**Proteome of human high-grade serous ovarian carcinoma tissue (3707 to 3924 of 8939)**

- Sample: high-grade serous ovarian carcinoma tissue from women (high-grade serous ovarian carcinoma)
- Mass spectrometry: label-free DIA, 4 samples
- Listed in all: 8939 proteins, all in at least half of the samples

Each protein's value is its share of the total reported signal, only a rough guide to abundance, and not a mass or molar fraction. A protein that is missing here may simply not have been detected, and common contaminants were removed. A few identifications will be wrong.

gene name,accession,name,abundance (ppm),seen in
SNAP29,O95721,Synaptosomal-associated protein 29,27,4/4
OSBPL8,Q9BZF1,Oxysterol-binding protein-related protein 8,27,4/4
ZMYND8,Q9ULU4,MYND-type zinc finger-containing chromatin reader ZMYND8,27,4/4
CDK9,P50750,Cyclin-dependent kinase 9,27,4/4
TBC1D13,Q9NVG8,TBC1 domain family member 13,27,4/4
ITGA5,P08648,Integrin alpha-5,27,4/4
EXOSC10,Q01780,Exosome complex component 10,27,4/4
GTF2H1,P32780,General transcription factor IIH subunit 1,27,4/4
GALNT3,Q14435,Polypeptide N-acetylgalactosaminyltransferase 3,27,4/4
CRBN,Q96SW2,Protein cereblon,27,4/4
GMPR,P36959,GMP reductase 1,27,4/4
HSPA13,P48723,Heat shock 70 kDa protein 13,27,4/4
ATRN,O75882,Attractin,27,4/4
NRP1,O14786,Neuropilin-1,27,4/4
MOV10,Q9HCE1,Helicase MOV-10,27,4/4
PTPRS,Q13332,Receptor-type tyrosine-protein phosphatase S,27,4/4
RCC1L,Q96I51,RCC1-like G exchanging factor-like protein,27,4/4
FIBP,O43427,Acidic fibroblast growth factor intracellular-binding protein,27,4/4
RAB12,Q6IQ22,Ras-related protein Rab-12,27,4/4
DNAAF10,Q96MX6,Dynein axonemal assembly factor 10,27,4/4
NADK2,Q4G0N4,"NAD kinase 2, mitochondrial",27,4/4
NUBP2,Q9Y5Y2,Cytosolic Fe-S cluster assembly factor NUBP2,26,4/4
CCDC22,O60826,Coiled-coil domain-containing protein 22,26,4/4
POLR2I,P36954,DNA-directed RNA polymerase II subunit RPB9,26,4/4
ASPSCR1,Q9BZE9,Tether containing UBX domain for GLUT4,26,4/4
WDR45B,Q5MNZ6,WD repeat domain phosphoinositide-interacting protein 3,26,4/4
SLC43A3,Q8NBI5,Equilibrative nucleobase transporter 1,26,4/4
NOP10,Q9NPE3,H/ACA ribonucleoprotein complex subunit 3,26,4/4
MRI1,Q9BV20,Methylthioribose-1-phosphate isomerase,26,4/4
NBAS,A2RRP1,NBAS subunit of NRZ tethering complex,26,4/4
EFEMP2,O95967,EGF-containing fibulin-like extracellular matrix protein 2,26,4/4
LARP4B,Q92615,La-related protein 4B,26,4/4
RBKS,Q9H477,Ribokinase,26,3/4
CNRIP1,Q96F85,CB1 cannabinoid receptor-interacting protein 1,26,4/4
MON2,Q7Z3U7,Protein MON2 homolog,26,4/4
PRTN3,P24158,Myeloblastin,26,4/4
PAF1,Q8N7H5,RNA polymerase II-associated factor 1 homolog,26,4/4
HARS2,P49590,"Histidine--tRNA ligase, mitochondrial",26,4/4
GNPAT,O15228,Dihydroxyacetone phosphate acyltransferase,26,4/4
HDHD3,Q9BSH5,Haloacid dehalogenase-like hydrolase domain-containing protein 3,26,4/4
SLC1A3,P43003,Excitatory amino acid transporter 1,26,4/4
ALDH1A3,P47895,Retinaldehyde dehydrogenase 3,26,4/4
FMC1,Q96HJ9,Protein FMC1 homolog,26,4/4
NKRF,O15226,NF-kappa-B-repressing factor,26,4/4
KHDRBS3,O75525,"KH domain-containing, RNA-binding, signal transduction-associated protein 3",26,4/4
HSPB6,O14558,Heat shock protein beta-6,26,4/4
CFDP1,Q9UEE9,Craniofacial development protein 1,26,4/4
FCGBP,Q9Y6R7,IgGFc-binding protein,26,4/4
TOM1,O60784,Target of Myb1 membrane trafficking protein,26,4/4
TMEM87B,Q96K49,Transmembrane protein 87B,26,4/4
SDF4,Q9BRK5,45 kDa calcium-binding protein,26,4/4
KNTC1,P50748,Kinetochore-associated protein 1,26,4/4
WDR70,Q9NW82,WD repeat-containing protein 70,26,4/4
P3H3,Q8IVL6,Prolyl 3-hydroxylase 3,26,4/4
CD200,P41217,OX-2 membrane glycoprotein,26,4/4
HLA-DPB1,P04440,"HLA class II histocompatibility antigen, DP beta 1 chain",26,4/4
CDKN2AIP,Q9NXV6,CDKN2A-interacting protein,26,4/4
DOCK7,Q96N67,Dedicator of cytokinesis protein 7,26,4/4
NFS1,Q9Y697,Cysteine desulfurase,26,4/4
CD34,P28906,Hematopoietic progenitor cell antigen CD34,26,4/4
EML3,Q32P44,Echinoderm microtubule-associated protein-like 3,26,4/4
TMA16,Q96EY4,Translation machinery-associated protein 16,26,4/4
SUN2,Q9UH99,SUN domain-containing protein 2,26,4/4
BID,P55957,BH3-interacting domain death agonist,26,4/4
FKBP15,Q5T1M5,FK506-binding protein 15,26,4/4
TBCE,Q15813,Tubulin-specific chaperone E,26,4/4
DDX54,Q8TDD1,ATP-dependent RNA helicase DDX54,26,4/4
JMJD6,Q6NYC1,Bifunctional arginine demethylase and lysyl-hydroxylase JMJD6,26,4/4
MAIP1,Q8WWC4,"m-AAA protease-interacting protein 1, mitochondrial",26,4/4
CLPTM1L,Q96KA5,Lipid scramblase CLPTM1L,26,4/4
TMEM50A,O95807,Transmembrane protein 50A,26,4/4
BTAF1,O14981,TATA-binding protein-associated factor 172,26,4/4
WDR91,A4D1P6,WD repeat-containing protein 91,26,4/4
UBXN6,Q9BZV1,UBX domain-containing protein 6,26,4/4
PPP4R2,Q9NY27,Serine/threonine-protein phosphatase 4 regulatory subunit 2,26,4/4
VEZF1,Q14119,Vascular endothelial zinc finger 1,26,4/4
USP19,O94966,Ubiquitin carboxyl-terminal hydrolase 19,26,4/4
RETSAT,Q6NUM9,"All-trans-retinol 13,14-reductase",26,4/4
EPB41L3,Q9Y2J2,Band 4.1-like protein 3,26,4/4
MRPS24,Q96EL2,Small ribosomal subunit protein uS3m,26,4/4
NUBPL,Q8TB37,Iron-sulfur cluster transfer protein NUBPL,26,4/4
LPCAT2,Q7L5N7,Lysophosphatidylcholine acyltransferase 2,26,4/4
UACA,Q9BZF9,Uveal autoantigen with coiled-coil domains and ankyrin repeats,26,4/4
MYO3B,Q8WXR4,Myosin-IIIb,26,3/4
DHX29,Q7Z478,ATP-dependent RNA helicase DHX29,26,4/4
VPS53,Q5VIR6,Vacuolar protein sorting-associated protein 53 homolog,26,4/4
PIP4K2A,P48426,Phosphatidylinositol 5-phosphate 4-kinase type-2 alpha,26,4/4
UBQLN4,Q9NRR5,Ubiquilin-4,26,4/4
EPHB2,P29323,Ephrin type-B receptor 2,26,4/4
TOPBP1,Q92547,DNA topoisomerase 2-binding protein 1,26,4/4
PF4,P02776,Platelet factor 4,26,4/4
INTS1,Q8N201,Integrator complex subunit 1,26,4/4
CFD,P00746,Complement factor D,26,4/4
RRP36,Q96EU6,Ribosomal RNA processing protein 36 homolog,25,4/4
RCE1,Q9Y256,CAAX prenyl protease 2,25,4/4
MXRA7,P84157,Matrix-remodeling-associated protein 7,25,4/4
GCFC2,P16383,Intron Large complex component GCFC2,25,4/4
NAB2,Q15742,NGFI-A-binding protein 2,25,4/4
SMARCD1,Q96GM5,SWI/SNF-related matrix-associated actin-dependent regulator of chromatin subfamily D member 1,25,4/4
APOC4,P55056,Apolipoprotein C-IV,25,4/4
ZNF787,Q6DD87,Zinc finger protein 787,25,4/4
FAM91A1,Q658Y4,Protein FAM91A1,25,4/4
CHMP2B,Q9UQN3,Charged multivesicular body protein 2b,25,4/4
PLCB3,Q01970,"1-phosphatidylinositol 4,5-bisphosphate phosphodiesterase beta-3",25,4/4
EXOC6B,Q9Y2D4,Exocyst complex component 6B,25,4/4
MSI2,Q96DH6,RNA-binding protein Musashi homolog 2,25,4/4
SPATS2L,Q9NUQ6,SPATS2-like protein,25,4/4
EXOSC5,Q9NQT4,Exosome complex component RRP46,25,4/4
AUP1,Q9Y679,Lipid droplet-regulating VLDL assembly factor AUP1,25,4/4
VPS51,Q9UID3,Vacuolar protein sorting-associated protein 51 homolog,25,4/4
COQ7,Q99807,"NADPH-dependent 3-demethoxyubiquinone 3-hydroxylase, mitochondrial",25,4/4
QSOX1,O00391,Sulfhydryl oxidase 1,25,4/4
EXOSC3,Q9NQT5,Exosome complex component RRP40,25,4/4
RNF214,Q8ND24,RING finger protein 214,25,4/4
ARHGAP4,P98171,Rho GTPase-activating protein 4,25,4/4
PCID2,Q5JVF3,PCI domain-containing protein 2,25,4/4
PEX14,O75381,Peroxisomal membrane protein PEX14,25,4/4
MAOA,P21397,Amine oxidase [flavin-containing] A,25,4/4
DHODH,Q02127,"Dihydroorotate dehydrogenase (quinone), mitochondrial",25,4/4
CGN,Q9P2M7,Cingulin,25,4/4
QTRT2,Q9H974,Queuine tRNA-ribosyltransferase accessory subunit 2,25,4/4
CTR9,Q6PD62,RNA polymerase-associated protein CTR9 homolog,25,4/4
TSPAN14,Q8NG11,Tetraspanin-14,25,4/4
ROCK1,Q13464,Rho-associated protein kinase 1,25,4/4
SLC27A1,Q6PCB7,Long-chain fatty acid transport protein 1,25,4/4
GOLGA5,Q8TBA6,Golgin subfamily A member 5,25,4/4
BAIAP2L1,Q9UHR4,BAR/IMD domain-containing adapter protein 2-like 1,25,4/4
TUBA8,Q9NY65,Tubulin alpha-8 chain,25,4/4
GCC2,Q8IWJ2,GRIP and coiled-coil domain-containing protein 2,25,4/4
IGKV2D-24/IGKV2-24,A0A075B6R9,Probable non-functional immunoglobulin kappa variable 2D-24,25,4/4
TCIRG1,Q13488,V-type proton ATPase 116 kDa subunit a 3,25,4/4
CAMK1,Q14012,Calcium/calmodulin-dependent protein kinase type 1,25,4/4
PARL,Q9H300,"Presenilin-associated rhomboid-like protein, mitochondrial",25,4/4
BBOX1,O75936,Gamma-butyrobetaine dioxygenase,25,4/4
KIF28P,B7ZC32,Kinesin-like protein KIF28P,25,4/4
CIAO2B,Q9Y3D0,Cytosolic iron-sulfur assembly component 2B,25,4/4
RPS6KB1,P23443,Ribosomal protein S6 kinase beta-1,25,4/4
MAP1B,P46821,Microtubule-associated protein 1B,25,4/4
ADAM17,P78536,Disintegrin and metalloproteinase domain-containing protein 17,25,4/4
SOS1,Q07889,Son of sevenless homolog 1,25,4/4
APOOL,Q6UXV4,MICOS complex subunit MIC27,25,4/4
GRWD1,Q9BQ67,Glutamate-rich WD repeat-containing protein 1,25,4/4
HMOX1,P09601,Heme oxygenase 1,25,4/4
SUDS3,Q9H7L9,Sin3 histone deacetylase corepressor complex component SDS3,25,4/4
PRPF38B,Q5VTL8,Pre-mRNA-splicing factor 38B,25,4/4
SIL1,Q9H173,Nucleotide exchange factor SIL1,25,4/4
FCHO2,Q0JRZ9,F-BAR domain only protein 2,25,4/4
HDAC3,O15379,Histone deacetylase 3,25,4/4
AGPAT2,O15120,1-acyl-sn-glycerol-3-phosphate acyltransferase beta,25,4/4
CIB1,Q99828,Calcium and integrin-binding protein 1,25,4/4
C8orf33,Q9H7E9,UPF0488 protein C8orf33,25,4/4
CDKN2C,P42773,Cyclin-dependent kinase 4 inhibitor C,25,4/4
KDM3A,Q9Y4C1,Lysine-specific demethylase 3A,25,4/4
VIRMA,Q69YN4,Protein virilizer homolog,25,4/4
GRIPAP1,Q4V328,GRIP1-associated protein 1,25,4/4
PRKAR2B,P31323,cAMP-dependent protein kinase type II-beta regulatory subunit,25,4/4
SLAIN2,Q9P270,SLAIN motif-containing protein 2,25,4/4
NCOR1,O75376,Nuclear receptor corepressor 1,25,4/4
CXXC5,Q7LFL8,CXXC-type zinc finger protein 5,25,4/4
KLK11,Q9UBX7,Kallikrein-11,25,4/4
YME1L1,Q96TA2,ATP-dependent zinc metalloprotease YME1L1,25,4/4
OTULINL,Q9NUU6,Inactive ubiquitin thioesterase OTULINL,25,4/4
DNMT1,P26358,DNA (cytosine-5)-methyltransferase 1,25,4/4
WDR11,Q9BZH6,WD repeat-containing protein 11,25,4/4
TRMT1,Q9NXH9,tRNA (guanine(26)-N(2))-dimethyltransferase,25,4/4
EIF4E2,O60573,Eukaryotic translation initiation factor 4E type 2,24,4/4
CPN2,P22792,Carboxypeptidase N subunit 2,24,4/4
FAM50A,Q14320,Protein FAM50A,24,4/4
PIR,O00625,Pirin,24,4/4
KRR1,Q13601,KRR1 small subunit processome component homolog,24,4/4
SNX15,Q9NRS6,Sorting nexin-15,24,4/4
SLC4A1AP,Q9BWU0,Kanadaptin,24,4/4
IGF2BP3,O00425,Insulin-like growth factor 2 mRNA-binding protein 3,24,3/4
USP9Y,O00507,Ubiquitin carboxyl-terminal hydrolase 9Y,24,4/4
RPTOR,Q8N122,Regulatory-associated protein of mTOR,24,4/4
NDC1,Q9BTX1,Nucleoporin NDC1,24,4/4
SUPT6H,Q7KZ85,Transcription elongation factor SPT6,24,4/4
TRAPPC1,Q9Y5R8,Trafficking protein particle complex subunit 1,24,4/4
MRPL49,Q13405,Large ribosomal subunit protein mL49,24,4/4
SENP3,Q9H4L4,Sentrin-specific protease 3,24,4/4
SRPK1,Q96SB4,SRSF protein kinase 1,24,4/4
IFIT5,Q13325,Interferon-induced protein with tetratricopeptide repeats 5,24,4/4
TMEM165,Q9HC07,Putative divalent cation/proton antiporter TMEM165,24,4/4
TRUB1,Q8WWH5,Pseudouridylate synthase TRUB1,24,4/4
LTBP1,Q14766,Latent-transforming growth factor beta-binding protein 1,24,4/4
SLC30A9,Q6PML9,"Proton-coupled zinc antiporter SLC30A9, mitochondrial",24,4/4
RIOX2,Q8IUF8,Ribosomal oxygenase 2,24,4/4
RBMS1,P29558,"RNA-binding motif, single-stranded-interacting protein 1",24,4/4
MRPS10,P82664,Small ribosomal subunit protein uS10m,24,4/4
NIBAN1,Q9BZQ8,Protein Niban 1,24,4/4
PHKB,Q93100,Phosphorylase b kinase regulatory subunit beta,24,4/4
MMGT1,Q8N4V1,ER membrane protein complex subunit 5,24,4/4
PPP2R5A,Q15172,Serine/threonine-protein phosphatase 2A 56 kDa regulatory subunit alpha isoform,24,4/4
LMAN2L,Q9H0V9,VIP36-like protein,24,4/4
DHRS11,Q6UWP2,Dehydrogenase/reductase SDR family member 11,24,4/4
FKBP7,Q9Y680,Peptidyl-prolyl cis-trans isomerase FKBP7,24,4/4
SYVN1,Q86TM6,E3 ubiquitin-protein ligase synoviolin,24,4/4
SZRD1,Q7Z422,SUZ RNA-binding domain-containing,24,4/4
COMMD3,Q9UBI1,COMM domain-containing protein 3,24,4/4
RAB33B,Q9H082,Ras-related protein Rab-33B,24,4/4
ZMYM3,Q14202,Zinc finger MYM-type protein 3,24,4/4
MRPS25,P82663,Small ribosomal subunit protein mS25,24,4/4
DNLZ,Q5SXM8,DNL-type zinc finger protein,24,4/4
STUB1,Q9UNE7,E3 ubiquitin-protein ligase CHIP,24,4/4
ATXN3,P54252,Ataxin-3,24,4/4
USP24,Q9UPU5,Ubiquitin carboxyl-terminal hydrolase 24,24,4/4
C1D,Q13901,Nuclear nucleic acid-binding protein C1D,24,3/4
TRIOBP,Q9H2D6,TRIO and F-actin-binding protein,24,4/4
BAG1,Q99933,BAG family molecular chaperone regulator 1,24,4/4
LYRM7,Q5U5X0,Complex III assembly factor LYRM7,24,4/4
UBTD2,Q8WUN7,Ubiquitin domain-containing protein 2,24,4/4
VPS36,Q86VN1,Vacuolar protein-sorting-associated protein 36,24,4/4
RPP38,P78345,Ribonuclease P protein subunit p38,24,4/4
SOAT1,P35610,Sterol O-acyltransferase 1,24,4/4
CROCC,Q5TZA2,Rootletin,24,4/4
HMGCS1,Q01581,"Hydroxymethylglutaryl-CoA synthase, cytoplasmic",24,4/4
PI4K2A,Q9BTU6,Phosphatidylinositol 4-kinase type 2-alpha,24,4/4
PCDHGA3,Q9Y5H0,Protocadherin gamma-A3,24,3/4